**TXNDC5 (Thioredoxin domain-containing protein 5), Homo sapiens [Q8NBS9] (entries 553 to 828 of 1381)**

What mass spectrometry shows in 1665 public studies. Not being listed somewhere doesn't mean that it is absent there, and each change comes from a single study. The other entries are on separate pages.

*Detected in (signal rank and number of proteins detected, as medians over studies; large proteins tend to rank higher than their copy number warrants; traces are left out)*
• CD4+ CAR-T cells  #620 of 5100 (1 study)
• bronchial epithelial cells (Homo sapiens with Severe acute respiratory syndrome-related coronavirus)  #640 of 5400 (1 study)
• MO3.13 cells  #370 of 1800 (4 studies, 240 to 630)
• iPSC-derived astrocytes (Homo sapiens with JC polyomavirus)  #750 of 7600 (1 study)
• MCF7-TR cells  #310 of 1300 (1 study)
• A549 cells (Homo sapiens with Influenza B virus)  #640 of 5300 (1 study)
• iPSC-derived macrophages  #590 of 4500 (4 studies, 320 to 1200)
• NCI-H660 cells  #850 of 9500 (1 study)
• telencephalic organoids  #670 of 5900 (1 study)
• hepatocyte spheroids  #500 of 3200 (3 studies, 480 to 640)
• keratinocytes  #560 of 4100 (6 studies, 440 to 660)
• NCI-H838 cells  #490 of 3100 (1 study)
• MKN45 cells  #430 of 2400 (1 study)
• giant cell tumor of bone cells  #740 of 7000 (1 study)
• 3D bone model  #510 of 3300 (1 study)
• QBI-293 cells  #730 of 7000 (1 study)
• KBM-7 cells  #760 of 7500 (1 study)
• adrenal medulla  #440 of 2400 (1 study)
• NBL-S cells  #550 of 3900 (1 study)
• A549 cells (Homo sapiens with Human adenovirus C serotype 5)  #660 of 5600 (1 study)
• BEAS-2B cells  #440 of 2500 (3 studies, 350 to 450)
• pancreatic neuroendocrine neoplasm  #750 of 7000 (1 study)
• TEX cells  #740 of 6800 (1 study)
• lung adenocarcinoma cells  #680 of 5600 (3 studies, 280 to 1200)
• platelets  #500 of 3100 (7 studies, 390 to 730)
• iPSC-derived midbrain dopaminergic neurons  #750 of 6800 (2 studies, 270 to 1200)
• THP-1 cells (Homo sapiens with Mycobacterium marinum)  #500 of 3100 (1 study)
• HCCLM3 cells  #690 of 5800 (1 study)
• patient-derived glioblastoma cells  #580 of 4100 (1 study)
• iPSC-derived cardioids  #620 of 4600 (1 study)
• epidermal keratinocytes  #420 of 2100 (2 studies, 340 to 500)
• Ewing sarcoma cells  #780 of 7300 (1 study)
• JSQ-3 cells  #520 of 3300 (1 study)
• lymph node  #410 of 2000 (1 study)
• endometrium  #580 of 4000 (1 study)
• SUIT-2 cells  #440 of 2300 (2 studies, 360 to 520)
• BE(2)-C cells  #680 of 5400 (2 studies, 540 to 820)
• ChiPS4 cells  #570 of 3900 (1 study)
• HFE cells  #380 of 1700 (1 study)
• LNCaP cells  #650 of 5000 (8 studies, middle half 540 to 700)
• B-ALL cells  #400 of 1800 (1 study)
• iPSC-derived retinal pigment epithelium  #810 of 7600 (1 study)
• trophectoderm-like cells  #870 of 8600 (1 study)
• pancreatic tumor epithelium  #530 of 3200 (1 study)
• stem cell-derived cardiomyocyte aggregates  #590 of 4000 (1 study)
• paraganglioma  #550 of 3500 (1 study)
• HBEC3-KT cells  #640 of 4600 (1 study)
• kidney tubules  #660 of 5000 (1 study)
• menstrual blood-derived mesenchymal stem cells  #340 of 1300 (1 study)
• mature monocyte-derived dendritic cells  #580 of 3800 (1 study)
• infrarenal aorta  #460 of 2300 (1 study)
• pancreatic β-like cell spheroids  #460 of 2400 (1 study)
• chorionic villi  #320 of 1100 (2 studies, 260 to 380)
• vertebral bone marrow  #260 of 760 (1 study)
• CCRF-CEM cells  #580 of 3600 (1 study)
• cerebral organoids  #700 of 5400 (9 studies, middle half 520 to 920)
• U-87 MG cells  #690 of 5200 (4 studies, 530 to 1500)
• luminal progenitor cells  #730 of 5800 (1 study)
• MDA-MB-231-LM2 cells  #720 of 5600 (1 study)
• decidua  #420 of 1900 (1 study)
• SW480 and SW620 cells  #580 of 3700 (1 study)
• mature monocyte-derived dendritic cells (Homo sapiens with human herpesvirus 2)  #600 of 3800 (1 study)
• RH36 cells  #630 of 4300 (1 study)
• A549 cells (Homo sapiens with Severe acute respiratory syndrome coronavirus 2)  #620 of 4100 (4 studies, 440 to 720)
• kidney  #540 of 3100 (8 studies, middle half 390 to 900)
• iPSC-derived cardiomyocyte differentiation culture  #640 of 4400 (1 study)
• breast cell lines  #470 of 2300 (1 study)
• blood platelets  #500 of 2600 (4 studies, 470 to 590)
• TIG-3 cells  #810 of 6700 (1 study)
• stem cell-derived cerebral organoids  #740 of 5600 (1 study)
• Jurkat cells  #740 of 5600 (19 studies, middle half 480 to 920)
• CD4+ T cells  #870 of 7700 (3 studies, 830 to 1000)
• iPS cells  #580 of 3400 (5 studies, 500 to 810)
• epidermis of skin equivalent  #600 of 3700 (1 study)
• RC-K8 cells  #880 of 7800 (1 study)
• ACH-3P cells  #510 of 2600 (1 study)
• tumor  #790 of 6200 (1 study)
• Capan-2 cells  #490 of 2400 (3 studies, 470 to 740)
• NB1 cells  #920 of 8300 (2 studies, 280 to 1600)
• maternal-fetal contact region  #350 of 1200 (1 study)
• LOUCY cells  #610 of 3600 (1 study)
• LNCaP-abl cells  #440 of 1900 (1 study)
• naive pluripotent stem cells  #670 of 4300 (1 study)
• HepaRG cells  #480 of 2200 (3 studies, 470 to 510)
• kidney organoids  #640 of 3800 (2 studies, 630 to 640)
• trophoblast stem cells  #740 of 5200 (2 studies, 680 to 800)
• urinary bladder  #570 of 3100 (2 studies, 470 to 670)
• gastric tumor tissue immune cells  #420 of 1600 (1 study)
• endometrial organoids  #340 of 1100 (1 study)
• iPSC-derived neuronal cells  #910 of 7600 (1 study)
• Panc 10.05 cells  #770 of 5500 (1 study)
• skeletal muscle myotubes  #610 of 3400 (2 studies, 330 to 890)
• HaCaT cells (Homo sapiens with Human alphaherpesvirus 1)  #800 of 5800 (1 study)
• olfactory mucosa  #610 of 3300 (1 study)
• HCC827 cells  #710 of 4500 (2 studies, 480 to 950)
• thrombus  #450 of 1800 (2 studies, 350 to 540)
• tumor-associated macrophages  #730 of 4700 (2 studies, 460 to 1000)
• urothelial cells (Homo sapiens with BK polyomavirus)  #930 of 7500 (1 study)
• urothelial cells  #930 of 7500 (1 study)
• BT12 cells  #520 of 2400 (1 study)
• bronchial epithelial cells  #650 of 3700 (3 studies, 620 to 1000)
• Caco-2 cells  #720 of 4500 (7 studies, 410 to 980)
• monocyte-derived macrophages  #670 of 3900 (10 studies, middle half 510 to 880)
• BxPC-3 cells  #580 of 2800 (4 studies, 200 to 920)
• B cells  #530 of 2400 (2 studies, 230 to 830)
• monocyte-derived mature dendritic cells (Homo sapiens with Human alphaherpesvirus 2)  #680 of 3900 (1 study)
• monocyte-derived mature dendritic cells (Homo sapiens with Human alphaherpesvirus 1)  #680 of 3900 (1 study)
• SK-N-BE(2)-C cells  #750 of 4700 (1 study)
• PEER cells  #640 of 3400 (1 study)
• mammary xenograft tumor (Homo sapiens with Mus musculus)  #990 of 8100 (1 study)
• sonicate fluid  #480 of 1900 (2 studies, 440 to 510)
• hESC-derived organoids  #930 of 7200 (1 study)
• SW1990 cells  #920 of 7000 (1 study)
• RT-112 cells  #560 of 2600 (2 studies, 460 to 660)
• NIH:OVCAR-3 cells  #780 of 4900 (1 study)
• lung fibroblasts on scaffold  #220 of 390 (1 study)
• testis  #700 of 3900 (2 studies, 580 to 810)
• monocyte-derived mature dendritic cells  #700 of 3900 (1 study)
• HSC-6 cells  #640 of 3200 (1 study)
• renal proximal tubular epithelial cells  #980 of 7500 (1 study)
• kidney cortex  #640 of 3100 (3 studies, 170 to 1300)
• RERF-LC-KJ cells  #650 of 3300 (1 study)
• 3D intestinal model  #370 of 1100 (1 study)
• HD-MB03 cells  #750 of 4300 (2 studies, 550 to 960)
• A549-hACE2 cells  #940 of 6700 (1 study)
• A549-hACE2 cells (Homo sapiens with Severe acute respiratory syndrome coronavirus 2)  #940 of 6700 (1 study)
• Ewing sarcoma xenograft tumors (Homo sapiens with Mus musculus)  #860 of 5600 (1 study)
• SiHa cells  #440 of 1400 (1 study)
• MOLT-16 cells  #670 of 3400 (1 study)
• NCI-H292 cells  #520 of 2000 (1 study)
• renal proximal tubular epithelial cells (Homo sapiens with BK polyomavirus)  #1000 of 7500 (1 study)
• JeKo-1 cells  #860 of 5500 (1 study)
• thyroid  #510 of 1900 (3 studies, 300 to 590)
• induced neurons  #890 of 5900 (5 studies, 370 to 1600)
• HSB-2 cells  #670 of 3300 (1 study)
• monocytes  #630 of 2900 (4 studies, 500 to 810)
• HPAF-II cells  #620 of 2700 (3 studies, 440 to 750)
• anterior lens capsule  #880 of 5500 (1 study)
• HFE145 cells  #580 of 2400 (1 study)
• microglia  #1000 of 7200 (1 study)
• tumor interstitial fluid  #570 of 2200 (1 study)
• honeycomb cyst airway  #710 of 3500 (1 study)
• skin  #650 of 2900 (13 studies, middle half 470 to 770)
• H292 cells  #490 of 1700 (1 study)
• prostate tumor orthograft (Homo sapiens with Mus musculus)  #660 of 3000 (1 study)
• NUGC-4 cells  #580 of 2300 (1 study)
• cardiac microtissue  #700 of 3300 (1 study)
• neuroblastoma cells  #590 of 2300 (2 studies, 500 to 680)
• intermediate monocytes  #790 of 4100 (1 study)
• CD8+ T cells  #630 of 2600 (3 studies, 480 to 1700)
• monocytes (Homo sapiens with Zika virus)  #660 of 2800 (1 study)
• THP-1 cells (Homo sapiens with Semliki Forest virus)  #870 of 4900 (1 study)
• HPAC cells  #610 of 2400 (3 studies, 350 to 760)
• ALL-SIL cells  #720 of 3300 (1 study)
• femoral artery  #760 of 3600 (1 study)
• left atrium  #920 of 5300 (1 study)
• HaCaT cells  #610 of 2300 (10 studies, middle half 540 to 800)
• C1R cells  #600 of 2200 (1 study)
• ReN-derived astrocytes  #620 of 2300 (1 study)
• H1688 cells  #600 of 2200 (1 study)
• Patu-T cells  #670 of 2800 (1 study)
• epithelium overlying fibroblastic foci  #650 of 2500 (1 study)
• cerebral thrombus  #300 of 530 (1 study)
• umbilical artery  #290 of 500 (1 study)
• meningioma  #520 of 1600 (2 studies, 430 to 620)
• SiHa cells (Homo sapiens with Human papillomavirus type 16)  #820 of 3900 (1 study)
• sural nerve  #400 of 920 (1 study)
• MUTZ-3 cells  #850 of 4200 (1 study)
• iPSC-derived midbrain progenitor cells  #1100 of 6700 (1 study)
• peripheral blood mononuclear cells  #1000 of 5900 (5 studies, 420 to 1200)
• THP-1 cells  #890 of 4400 (19 studies, middle half 700 to 960)
• mitral valve  #730 of 3000 (1 study)
• macrophages  #800 of 3600 (2 studies, 680 to 930)
• HFF cells infected with parasites (Toxoplasma gondii with Homo sapiens)  #850 of 4000 (1 study)
• LGG275 astrocytoma cells  #980 of 5300 (1 study)
• right atrium  #980 of 5200 (2 studies, 900 to 1100)
• articular cartilage  #340 of 630 (3 studies, 180 to 710)
• gastric tumor tissue  #530 of 1500 (1 study)
• iPSC-derived neural cells  #1200 of 8300 (1 study)
• glomeruli  #850 of 3800 (2 studies, 760 to 940)
• cardiac organoids  #1000 of 5200 (2 studies, 780 to 1200)
• CD8+ CAR-T cells  #1100 of 6400 (1 study)
• cortical organoids  #960 of 4800 (5 studies, 690 to 1300)
• ileal surface epithelium  #450 of 1100 (1 study)
• K029A cells  #1100 of 6600 (1 study)
• MDA-MB-436 cells  #560 of 1600 (1 study)
• adipose tissue mast cells  #760 of 3000 (1 study)
• iPSC-derived dopaminergic neurons  #1300 of 8800 (1 study)
• 3D intestinal model (Homo sapiens with Entamoeba histolytica)  #490 of 1200 (1 study)
• T cells  #870 of 3900 (6 studies, 520 to 1900)
• naive B cells  #810 of 3300 (2 studies, 730 to 880)
• mammary gland  #440 of 950 (1 study)
• iPSC-derived neurons  #1200 of 6800 (6 studies, 360 to 1600)
• double-positive cells  #1100 of 5800 (1 study)
• iPSC-derived neural stem cells (Homo sapiens with Dengue virus)  #560 of 1500 (1 study)
• anus  #730 of 2600 (1 study)
• differentiated neurons  #830 of 3200 (1 study)
• HEK293T cells (Homo sapiens with Human immunodeficiency virus 1)  #440 of 890 (1 study)
• glioblastoma tumor  #820 of 3100 (1 study)
• activated CD4+ T cells  #860 of 3400 (1 study)
• embryoid bodies  #1200 of 7200 (1 study)
• sputum  #630 of 1800 (3 studies, 460 to 880)
• monocyte-derived dendritic cells  #680 of 2100 (1 study)
• esophageal epithelium  #740 of 2500 (1 study)
• seminal vesicle  #640 of 1800 (1 study)
• NCM460 cells  #550 of 1300 (1 study)
• skeletal muscle organoids  #450 of 920 (1 study)
• imBMEP-A cells  #890 of 3500 (1 study)
• iPSC-derived neural stem cells (Homo sapiens with Zika virus)  #580 of 1500 (1 study)
• glomerulus  #650 of 1800 (4 studies, 440 to 800)
• cultured breast cell line  #1300 of 6900 (1 study)
• NUGC cells  #720 of 2200 (1 study)
• left ventricle myocardium  #790 of 2700 (3 studies, 500 to 1900)
• iPSC-derived neural stem cells  #590 of 1500 (1 study)
• chorionic villus  #400 of 680 (1 study)
• podocytes  #790 of 2700 (2 studies, 320 to 1300)
• jejunal enterocytes  #1200 of 6200 (1 study)
• CHME3 cells  #960 of 3800 (1 study)
• uterosacral ligament  #460 of 870 (1 study)
• HPB-ALL cells  #890 of 3200 (1 study)
• cartilage  #390 of 620 (1 study)
• pancreatic ductal adenocarcinoma cells  #600 of 1400 (1 study)
• heart left ventricle  #1200 of 5500 (3 studies, 1100 to 1400)
• nasal secretions  #600 of 1400 (1 study)
• A673 cells  #1200 of 5900 (2 studies, 1100 to 1300)
• tear fluid  #840 of 2700 (6 studies, 600 to 1300)
• nucleus pulposus  #470 of 830 (1 study)
• right ventricle myocardium  #840 of 2600 (1 study)
• skin mast cells  #890 of 2900 (1 study)
• C-33 A cells  #610 of 1400 (1 study)
• circulating osteoprogenitor cells  #880 of 2900 (1 study)
• uterine fluid  #820 of 2400 (1 study)
• inner annulus fibrosus  #520 of 970 (1 study)
• KARPAS-45 cells  #960 of 3400 (1 study)
• nasal epithelium ALI culture (Homo sapiens with Severe acute respiratory syndrome coronavirus 2)  #1100 of 4300 (1 study)
• D283 Med cells  #1600 of 9600 (1 study)
• small intestine epithelium  #500 of 890 (1 study)
• OCI-Ly1 cells  #1500 of 7900 (1 study)
• hematopoietic stem cells  #1000 of 3500 (1 study)
• pheochromocytoma cells  #1000 of 3600 (1 study)
• dental pulp  #500 of 870 (1 study)
• air-liquid interface bronchial epithelial cultures (Homo sapiens with Rhinovirus C)  #750 of 1900 (1 study)
• lung airway cells  #660 of 1500 (1 study)
• motor cortex  #950 of 3000 (1 study)
• myocardium  #920 of 2800 (1 study)
• oral squamous cell carcinoma tissue  #710 of 1700 (1 study)
• NP/inner annulus fibrosus  #550 of 990 (1 study)
• iPSC-derived microglia  #970 of 3100 (3 studies, 660 to 1200)
• KM12 cells  #1300 of 5500 (2 studies, 1200 to 1300)
• gingival crevicular fluid (Homo sapiens with microbial community)  #860 of 2500 (1 study)
• bone marrow-derived mesenchymal stromal cells  #450 of 650 (1 study)
• CD4+CCR6+ T cells  #1200 of 5000 (1 study)
• T2 cells  #1200 of 4700 (1 study)
• differentiated SH-SY5Y cells  #640 of 1300 (1 study)
• nasal epithelium ALI culture  #1200 of 4300 (1 study)
• frontal lobe  #960 of 3000 (1 study)
• HEK293T cells (Homo sapiens with Human immunodeficiency virus 2)  #500 of 810 (1 study)
• infected red blood cells (Plasmodium falciparum with Homo sapiens)  #770 of 1900 (1 study)
• MOLT-4 cells  #1300 of 5600 (2 studies, 1000 to 1600)
• substantia nigra  #1300 of 5000 (2 studies, 1100 to 1400)
• neurons  #1300 of 5800 (1 study)
• right atrial appendage  #1100 of 3900 (1 study)
• midbrain organoids  #1200 of 4400 (2 studies, 790 to 1600)
• prostate tumor xenograft  #700 of 1500 (1 study)
• left ventricle  #1300 of 5000 (5 studies, 1000 to 1500)
• upper respiratory tract swabs (Homo sapiens with Severe acute respiratory syndrome coronavirus 2)  #630 of 1200 (1 study)
• epidermis  #860 of 2300 (3 studies, 830 to 1800)
• interventricular septum  #1300 of 5400 (1 study)
• high-grade glioma  #1100 of 3500 (2 studies, 880 to 1300)
• muscle-tendon tissue  #1000 of 3000 (1 study)
• cortical neurons  #850 of 2200 (1 study)
• urine  #840 of 2100 (6 studies, 570 to 1400)
• VCaP cells  #1500 of 6300 (2 studies, 1400 to 1500)
• kidney tubulointerstitium  #1500 of 6800 (1 study)
• dermal interstitial fluid  #680 of 1300 (1 study)
• left atrial appendage  #880 of 2200 (1 study)